**Sus scrofa FYCO1 FYVE and coiled-coil domain autophagy adaptor 1**

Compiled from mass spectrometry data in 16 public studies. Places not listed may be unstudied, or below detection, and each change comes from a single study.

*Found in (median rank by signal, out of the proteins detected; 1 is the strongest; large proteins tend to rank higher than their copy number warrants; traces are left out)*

• airway leukocytes | rank 56 of 2400 (1 study)
• kidney | rank 270 of 3300 (1 study)
• anterior pituitary cells | rank 790 of 6400 (1 study)
• endometrium | rank 790 of 5100 (1 study)
• right atrium | rank 1200 of 5200 (1 study)
• left ventricle | rank 1200 of 5000 (1 study)
• left atrium | rank 1300 of 5200 (1 study)
• fermented sausage (Sus scrofa with Lactococcus lactis) | rank 780 of 1900 (1 study)
• right ventricle | rank 1300 of 5000 (1 study)
• granulosa cells | rank 1300 of 4300 (1 study)
• stomach fundus | rank 1000 of 2400 (1 study)
• lung | rank 2000 of 4200 (2 studies, 240 to 3700)
• skeletal muscle | rank 1700 of 3000 (1 study)
• pancreas | rank 3300 of 6500 (2 studies, 3200 to 3400)
• lung | rank 3100 of 4600 (1 study)
• pancreatic ductal organoids | rank 4300 of 8300 (1 study)
• liver | rank 3700 of 5600 (1 study)

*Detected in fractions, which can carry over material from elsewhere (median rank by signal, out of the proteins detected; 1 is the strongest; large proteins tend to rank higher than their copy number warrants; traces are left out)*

• stomach, extracellular matrix | rank 140 of 560 (1 study)